# Proteome of mouse MLL-AF9 leukaemia cells after inducible Wnk1 deletion

The mouse MLL-AF9 acute myeloid leukaemia cells carry one floxed and one deleted Wnk1 allele together with a tamoxifen-inducible Cre recombinase. A 48 h treatment with 4-hydroxytamoxifen deletes the remaining Wnk1 allele and is compared with the ethanol vehicle. WNK1 is a kinase that activates OXSR1 and STK39, and the study connects this pathway to amino acid uptake and mTORC1 activity in leukaemia cells.

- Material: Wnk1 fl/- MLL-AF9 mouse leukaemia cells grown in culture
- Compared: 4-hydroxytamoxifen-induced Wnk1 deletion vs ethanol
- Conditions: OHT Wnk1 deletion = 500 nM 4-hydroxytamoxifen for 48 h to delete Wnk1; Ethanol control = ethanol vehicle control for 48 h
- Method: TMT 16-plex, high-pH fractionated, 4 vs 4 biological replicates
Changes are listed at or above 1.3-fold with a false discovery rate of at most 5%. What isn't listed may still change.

Of 5137 proteins compared, 14 were higher and 22 lower in “OHT Wnk1 deletion” than in “Ethanol control”.

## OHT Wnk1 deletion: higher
- Ckb (Creatine kinase B-type) [Q04447] — 1.4x, 4/4 agree, q=0.0001
- Fabp4 (Fatty acid-binding protein, adipocyte) [P04117] — 1.4x, 4/4 agree, q=0.002
- Rplp1 (Large ribosomal subunit protein P1) [P47955] — 1.4x, 4/4 agree, q=0.006
- Ctbp1 (C-terminal-binding protein 1) [O88712] — 1.4x, 4/4 agree, q=0.004
- Dab2 (Disabled homolog 2) [P98078] — 1.4x, 4/4 agree, q=0.0001
- Scin (Scinderin) [Q60604] — 1.4x, 4/4 agree, q=0.002
- Agpat1 (1-acyl-sn-glycerol-3-phosphate acyltransferase alpha) [O35083] — 1.4x, 4/4 agree, q=0.007
- Ptms (Parathymosin) [Q9D0J8] — 1.4x, 4/4 agree, q=0.004
- Cd74 (H-2 class II histocompatibility antigen gamma chain) [P04441] — 1.3x, 4/4 agree, q=0.001
- Scarb2 (Lysosome membrane protein 2) [O35114] — 1.3x, 4/4 agree, q=0.03
- Cd68 (Macrosialin) [P31996] — 1.3x, 4/4 agree, q=0.0008
- Adgre1 (Adhesion G protein-coupled receptor E1) [Q61549] — 1.3x, 4/4 agree, q=0.0006
- Tmed1 (Transmembrane emp24 domain-containing protein 1) [Q3V009] — 1.3x, 4/4 agree, q=0.004
- Mpeg1 (Macrophage-expressed gene 1 protein) [A1L314] — 1.3x, 4/4 agree, q=0.002

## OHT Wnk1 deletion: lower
- Thbs1 (Thrombospondin-1) [P35441] — 2.9x, 4/4 agree, q=2e-07
- Tgm2 (Protein-glutamine gamma-glutamyltransferase 2) [P21981] — 2.2x, 4/4 agree, q=1e-06
- Wnk1 (Serine/threonine-protein kinase WNK1) [P83741] — 2.1x, 4/4 agree, q=0.0001
- Scd2 (Stearoyl-CoA desaturase 2) [P13011] — 1.8x, 4/4 agree, q=0.0001
- Septin10 (Septin-10) [Q8C650] — 1.7x, 4/4 agree, q=0.04
- Bnip3 (BCL2/adenovirus E1B 19 kDa protein-interacting protein 3) [O55003] — 1.6x, 4/4 agree, q=0.01
- Idi1 (Isopentenyl-diphosphate Delta-isomerase 1) [P58044] — 1.6x, 4/4 agree, q=0.0001
- Hmgcs1 (Hydroxymethylglutaryl-CoA synthase, cytoplasmic) [Q8JZK9] — 1.5x, 4/4 agree, q=0.001
- Cyp51a1 (Lanosterol 14-alpha demethylase) [Q8K0C4] — 1.5x, 4/4 agree, q=0.0001
- Fdft1 (Squalene synthase) [P53798] — 1.5x, 4/4 agree, q=0.003
- Sorl1 (Sortilin-related receptor) [O88307] — 1.5x, 4/4 agree, q=0.0001
- Nmes1 (Normal mucosa of esophagus-specific gene 1 protein) [Q810Q5] — 1.4x, 4/4 agree, q=0.004
- Sqle (Squalene monooxygenase) [P52019] — 1.4x, 4/4 agree, q=0.006
- Q99KU6 (Bombesin receptor-activated protein C6orf89 homolog) — 1.4x, 4/4 agree, q=0.002
- Pmvk (Phosphomevalonate kinase) [Q9D1G2] — 1.4x, 4/4 agree, q=0.0003
- Hmgcr (3-hydroxy-3-methylglutaryl-coenzyme A reductase) [Q01237] — 1.4x, 4/4 agree, q=0.0003
- Yaf2 (YY1-associated factor 2) [Q99LW6] — 1.3x, 4/4 agree, q=0.01
- Nostrin (Nostrin) [Q6WKZ7] — 1.3x, 4/4 agree, q=0.008
- Tex2 (Testis-expressed protein 2) [Q6ZPJ0] — 1.3x, 4/4 agree, q=0.0006
- Hpgd (15-hydroxyprostaglandin dehydrogenase [NAD(+)]) [Q8VCC1] — 1.3x, 4/4 agree, q=0.004
- Ifitm2 (Interferon-induced transmembrane protein 2) [Q99J93] — 1.3x, 4/4 agree, q=0.009
- Mrtfa (Myocardin-related transcription factor A) [Q8K4J6] — 1.3x, 4/4 agree, q=0.01

Several enzymes of cholesterol synthesis are lower together, including HMG-CoA reductase, HMG-CoA synthase, squalene synthase, squalene monooxygenase and lanosterol demethylase; these are SREBP targets, and mTORC1 promotes SREBP activity. On the rising side are macrophage and antigen-presentation proteins such as CD68, F4/80 (Adgre1), Mpeg1 and CD74, which may reflect a shift toward monocytic differentiation. Tamoxifen-activated Cre and the hormone analogue itself can have effects of their own, which this comparison with ethanol does not separate.